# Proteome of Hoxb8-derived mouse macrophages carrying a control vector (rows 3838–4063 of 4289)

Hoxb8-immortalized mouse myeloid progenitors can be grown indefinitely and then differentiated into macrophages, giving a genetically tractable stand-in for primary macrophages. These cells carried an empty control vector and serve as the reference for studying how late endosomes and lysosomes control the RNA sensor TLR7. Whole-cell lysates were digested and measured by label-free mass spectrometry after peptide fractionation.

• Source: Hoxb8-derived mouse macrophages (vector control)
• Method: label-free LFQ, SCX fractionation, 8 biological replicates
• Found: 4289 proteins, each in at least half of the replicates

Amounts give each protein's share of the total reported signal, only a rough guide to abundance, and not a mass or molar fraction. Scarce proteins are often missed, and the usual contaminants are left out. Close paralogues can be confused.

| Gene name | Accession | Amount (ppm) | Found in |
| --- | --- | --- | --- |
| Utp15 | Q8C7V3 | 11 | 4/8 |
| Smarca2 | Q6DIC0 | 11 | 5/8 |
| Ada | P03958 | 11 | 4/8 |
| Gabpa | Q00422 | 11 | 8/8 |
| Rbm15 | Q0VBL3 | 10 | 6/8 |
| Naa16 | Q9DBB4 | 10 | 7/8 |
| Arhgap31 | A6X8Z5 | 10 | 8/8 |
| Snx10 | Q9CWT3 | 10 | 8/8 |
| Tnip3 | Q3SXA6 | 10 | 4/8 |
| Csnk1g3/Csnk1g2/Csnk1g1 | Q8C4X2 | 10 | 7/8 |
| Exosc10 | P56960 | 10 | 5/8 |
| Dcaf7 | P61963 | 10 | 7/8 |
| Ccdc86 | Q9JJ89 | 10 | 5/8 |
| Ddx27 | Q921N6 | 10 | 8/8 |
| Mrpl17 | Q9D8P4 | 10 | 5/8 |
| Pbxip1 | Q3TVI8 | 10 | 8/8 |
| Ahsa2 | Q8N9S3 | 10 | 8/8 |
| Abcc3 | B2RX12 | 10 | 7/8 |
| Mtcl2 | E1U8D0 | 10 | 8/8 |
| Crybg1 | E9PVP1 | 10 | 8/8 |
| Psmb10 | O35955 | 10 | 8/8 |
| Slc23a2 | Q9EPR4 | 10 | 7/8 |
| Lig3 | P97386 | 10 | 7/8 |
| Ddx52 | Q8K301 | 10 | 8/8 |
| Rabl6 | Q5U3K5 | 10 | 4/8 |
| Pnpla7 | A2AJ88 | 10 | 8/8 |
| Arid4a | F8VPQ2 | 10 | 8/8 |
| Fryl | F8VQ05 | 10 | 8/8 |
| Glul | P15105 | 10 | 5/8 |
| Gstm5 | P48774 | 10 | 5/8 |
| Cggbp1 | Q8BHG9 | 10 | 5/8 |
| Abca3 | Q8R420 | 10 | 5/8 |
| Ube2s | Q921J4 | 10 | 5/8 |
| Dicer1 | Q8R418 | 10 | 7/8 |
| Keap1 | Q9Z2X8 | 10 | 6/8 |
| Mprip | P97434 | 10 | 8/8 |
| Ifih1 | Q8R5F7 | 10 | 8/8 |
| Kdsr | Q6GV12 | 10 | 5/8 |
| Rbsn | Q80Y56 | 9.9 | 6/8 |
| Phax | Q9JJT9 | 9.9 | 8/8 |
| Pgm2l1 | Q8CAA7 | 9.9 | 8/8 |
| Ppat | Q8CIH9 | 9.9 | 7/8 |
| Mrps34 | Q9JIK9 | 9.9 | 6/8 |
| Ddx54 | Q8K4L0 | 9.9 | 5/8 |
| Usp24 | B1AY13 | 9.9 | 8/8 |
| Mcoln1 | Q99J21 | 9.9 | 5/8 |
| Traf3ip3 | Q8C0G2 | 9.9 | 8/8 |
| Nsdhl | Q9R1J0 | 9.9 | 7/8 |
| Lage3 | Q9CR70 | 9.8 | 8/8 |
| Mrps11 | Q9DCA2 | 9.8 | 6/8 |
| Poglut3 | G5E897 | 9.8 | 6/8 |
| Champ1 | Q8K327 | 9.8 | 8/8 |
| Kdm3b | Q6ZPY7 | 9.8 | 8/8 |
| Dennd1b | Q3U1T9 | 9.7 | 8/8 |
| Chmp7 | Q8R1T1 | 9.7 | 4/8 |
| Ints14 | Q8R3P6 | 9.7 | 8/8 |
| Akap1 | O08715 | 9.7 | 7/8 |
| Dgkd | E9PUQ8 | 9.7 | 8/8 |
| Ddx19b | Q8R3C7 | 9.7 | 8/8 |
| Elp4 | Q9ER73 | 9.7 | 8/8 |
| Pmf1 | Q9CPV5 | 9.7 | 8/8 |
| Mtmr2 | Q9Z2D1 | 9.6 | 6/8 |
| Rnf113a2 | Q14B01 | 9.6 | 6/8 |
| Hcfc2 | Q9D968 | 9.6 | 6/8 |
| Lemd3 | Q9WU40 | 9.6 | 7/8 |
| Upf2 | A2AT37 | 9.6 | 6/8 |
| Wiz | O88286 | 9.6 | 7/8 |
| Zfp36l2 | P23949 | 9.5 | 5/8 |
| Tor1a | Q9ER39 | 9.5 | 6/8 |
| Mier1 | Q5UAK0 | 9.5 | 4/8 |
| Sirt5 | Q8K2C6 | 9.5 | 4/8 |
| Ift22 | Q9DAI2 | 9.5 | 6/8 |
| Chuk | Q60680 | 9.5 | 7/8 |
| Gaa | P70699 | 9.5 | 6/8 |
| Nf1 | Q04690 | 9.5 | 8/8 |
| Pde2a | Q922S4 | 9.4 | 7/8 |
| Nbn | Q9R207 | 9.4 | 7/8 |
| Tap2 | P36371 | 9.4 | 7/8 |
| Lgals9 | O08573 | 9.4 | 5/8 |
| Ccdc51 | Q3URS9 | 9.4 | 8/8 |
| Trafd1 | Q3UDK1 | 9.3 | 7/8 |
| Nsd3 | Q6P2L6 | 9.3 | 6/8 |
| Map1lc3b | Q9CQV6 | 9.3 | 7/8 |
| Ifngr1 | P15261 | 9.3 | 6/8 |
| Cep350 | E9Q309 | 9.2 | 7/8 |
| Riox2 | Q8CD15 | 9.2 | 6/8 |
| Atf7ip | Q7TT18 | 9.2 | 6/8 |
| Gipc1 | Q9Z0G0 | 9.2 | 7/8 |
| Hells | Q60848 | 9.2 | 6/8 |
| Kif15 | Q6P9L6 | 9.2 | 5/8 |
| Aqr | Q8CFQ3 | 9.2 | 4/8 |
| Cerk | Q8K4Q7 | 9.1 | 6/8 |
| Nes | Q6P5H2 | 9.1 | 4/8 |
| Pkn2 | Q8BWW9 | 9.1 | 6/8 |
| Ascc2 | Q91WR3 | 9.1 | 7/8 |
| Nt5dc2 | Q91X76 | 9.1 | 4/8 |
| Sfswap | Q3USH5 | 9.1 | 6/8 |
| Anks1a | P59672 | 9.1 | 8/8 |
| Ints7 | Q7TQK1 | 9.1 | 5/8 |
| Dus3l | Q91XI1 | 9 | 8/8 |
| Heatr5a | Q5PRF0 | 9 | 8/8 |
| Abcd4 | O89016 | 9 | 5/8 |
| Xrcc1 | Q60596 | 9 | 6/8 |
| Uap1 | Q91YN5 | 9 | 7/8 |
| Sugp1 | Q8CH02 | 8.9 | 8/8 |
| Sfxn2 | Q925N2 | 8.9 | 5/8 |
| Rprd2 | Q6NXI6 | 8.9 | 8/8 |
| Kidins220 | A0A1Y7VME9 | 8.9 | 5/8 |
| Pdcd2 | P46718 | 8.8 | 8/8 |
| Maco1 | Q7TQE6 | 8.8 | 8/8 |
| Csf2ra | Q00941 | 8.8 | 6/8 |
| Rreb1 | Q3UH06 | 8.7 | 8/8 |
| Ccdc186 | Q8C9S4 | 8.7 | 8/8 |
| Ncln | Q8VCM8 | 8.7 | 7/8 |
| Smpd1 | Q04519 | 8.7 | 6/8 |
| Grsf1 | Q8C5Q4 | 8.7 | 6/8 |
| Oxa1l | Q8BGA9 | 8.6 | 4/8 |
| Daam1 | Q8BPM0 | 8.6 | 7/8 |
| Ap4e1 | Q80V94 | 8.6 | 4/8 |
| Ccm2 | Q8K2Y9 | 8.5 | 5/8 |
| Slc26a11 | Q80ZD3 | 8.5 | 4/8 |
| Ccnh | Q61458 | 8.5 | 8/8 |
| Tjap1 | Q9DCD5 | 8.5 | 8/8 |
| Zfyve1 | Q810J8 | 8.5 | 7/8 |
| Tnip2 | Q99JG7 | 8.5 | 6/8 |
| Dap | Q91XC8 | 8.4 | 8/8 |
| Rgs18 | Q99PG4 | 8.4 | 7/8 |
| Dhps | Q3TXU5 | 8.4 | 7/8 |
| Ccnb1 | P24860 | 8.4 | 6/8 |
| Arpin | Q9D0A3 | 8.4 | 7/8 |
| Unk | Q8BL48 | 8.4 | 4/8 |
| Tbc1d8b | A3KGB4 | 8.4 | 8/8 |
| Dido1 | Q8C9B9 | 8.3 | 8/8 |
| Cebpz | P53569 | 8.3 | 6/8 |
| Ralgapa2 | A3KGS3 | 8.3 | 6/8 |
| Epg5 | Q80TA9 | 8.3 | 8/8 |
| Pfkfb4 | Q6DTY7 | 8.3 | 4/8 |
| Clptm1l | Q8BXA5 | 8.3 | 6/8 |
| Rbm28 | Q8CGC6 | 8.3 | 8/8 |
| Ssh3 | Q8K330 | 8.2 | 5/8 |
| Mrtfa | Q8K4J6 | 8.2 | 6/8 |
| Aatf | Q9JKX4 | 8.2 | 6/8 |
| Xrcc4 | Q924T3 | 8.2 | 5/8 |
| Dimt1 | Q9D0D4 | 8.2 | 7/8 |
| Ireb2 | Q811J3 | 8.2 | 8/8 |
| Atg10 | Q8R1P4 | 8.2 | 5/8 |
| Ankib1 | Q6ZPS6 | 8.1 | 7/8 |
| F8a1 | Q00558 | 8.1 | 8/8 |
| Gatb | Q99JT1 | 8.1 | 5/8 |
| Cab39l | Q9DB16 | 8.1 | 6/8 |
| Kif16b | B1AVY7 | 8.1 | 8/8 |
| Kntc1 | Q8C3Y4 | 8.1 | 6/8 |
| Ttc4 | Q8R3H9 | 8 | 8/8 |
| Crnkl1 | P63154 | 8 | 5/8 |
| Fam234a | Q8C0Z1 | 8 | 5/8 |
| Igtp | Q9DCE9 | 8 | 7/8 |
| Kif13a | Q9EQW7 | 8 | 6/8 |
| Tapt1 | Q4VBD2 | 7.9 | 7/8 |
| Ppil2 | Q9D787 | 7.9 | 5/8 |
| Homer1 | Q9Z2Y3 | 7.9 | 8/8 |
| Cant1 | Q8VCF1 | 7.9 | 6/8 |
| Mepce | Q8K3A9 | 7.9 | 6/8 |
| Gins4 | Q99LZ3 | 7.8 | 7/8 |
| Nek1 | P51954 | 7.8 | 4/8 |
| Dcaf13 | Q6PAC3 | 7.8 | 5/8 |
| Kat7 | Q5SVQ0 | 7.7 | 6/8 |
| Gtf2e1 | Q9D0D5 | 7.7 | 4/8 |
| Nsmaf | O35242 | 7.7 | 6/8 |
| Ecsit | Q9QZH6 | 7.7 | 8/8 |
| Cgas | Q8C6L5 | 7.7 | 6/8 |
| Irf8 | P23611 | 7.7 | 5/8 |
| 2310022A10Rik | Q8R3Y5 | 7.7 | 8/8 |
| Cpsf1 | Q9EPU4 | 7.7 | 6/8 |
| Eed | Q921E6 | 7.7 | 7/8 |
| Jmjd6 | Q9ERI5 | 7.7 | 7/8 |
| Ikzf1 | Q03267 | 7.7 | 5/8 |
| Mettl16 | Q9CQG2 | 7.6 | 4/8 |
| Ramac | Q9CQY2 | 7.6 | 5/8 |
| Eif2ak4 | Q9QZ05 | 7.6 | 8/8 |
| Poglut2 | Q9JHP7 | 7.6 | 7/8 |
| Ppox | P51175 | 7.6 | 4/8 |
| Tbl1x | Q9QXE7 | 7.6 | 6/8 |
| Irf5 | P56477 | 7.6 | 6/8 |
| Trabd | Q99JY4 | 7.6 | 4/8 |
| Utp23 | Q9CX11 | 7.5 | 7/8 |
| Wdfy3 | Q6VNB8 | 7.5 | 7/8 |
| Gna12 | P27600 | 7.5 | 7/8 |
| Phf6 | Q9D4J7 | 7.5 | 4/8 |
| Secisbp2 | Q3U1C4 | 7.5 | 8/8 |
| Ubr1 | O70481 | 7.5 | 5/8 |
| Vav2 | Q60992 | 7.5 | 8/8 |
| Mtmr3 | Q8K296 | 7.5 | 8/8 |
| Anln | Q8K298 | 7.5 | 7/8 |
| Sik3 | Q6P4S6 | 7.4 | 5/8 |
| Ddx31 | Q6NZQ2 | 7.4 | 8/8 |
| Suz12 | Q80U70 | 7.4 | 7/8 |
| Rab23 | P35288 | 7.4 | 4/8 |
| Sqle | P52019 | 7.3 | 6/8 |
| Trim26 | Q99PN3 | 7.3 | 7/8 |
| Gnl3l | Q6PGG6 | 7.3 | 5/8 |
| Hltf | Q6PCN7 | 7.3 | 7/8 |
| Pik3r5 | Q5SW28 | 7.3 | 6/8 |
| Fam118b | Q8C569 | 7.3 | 6/8 |
| Slc30a9 | Q5IRJ6 | 7.3 | 7/8 |
| Lpin2 | Q99PI5 | 7.2 | 7/8 |
| Ddx28 | Q9CWT6 | 7.2 | 8/8 |
| Ap5z1 | Q3U829 | 7.2 | 6/8 |
| Mib1 | Q80SY4 | 7.2 | 5/8 |
| Nop53 | Q8BK35 | 7.1 | 5/8 |
| Itch | Q8C863 | 7.1 | 5/8 |
| Dpcd | Q8BPA8 | 7.1 | 5/8 |
| Uxs1 | Q91XL3 | 7.1 | 5/8 |
| Flcn | Q8QZS3 | 7.1 | 6/8 |
| Slc44a1 | Q6X893 | 7.1 | 5/8 |
| Gemin6 | Q9CX53 | 7.1 | 6/8 |
| Tyw1 | Q8BJM7 | 7.1 | 7/8 |
| Ncor1 | Q60974 | 7 | 5/8 |
| Ankzf1 | Q80UU1 | 7 | 5/8 |
| Parg | O88622 | 7 | 7/8 |
| Rela | Q04207 | 7 | 8/8 |
| Mvb12b | Q6KAU4 | 7 | 5/8 |
| Filip1l | Q6P6L0 | 6.9 | 6/8 |
| Cnnm3 | Q32NY4 | 6.8 | 8/8 |
| Trappc13 | Q3TIR1 | 6.8 | 5/8 |
| Eif4e3 | Q9DBB5 | 6.8 | 5/8 |
| Ndufa11 | Q9D8B4 | 6.8 | 6/8 |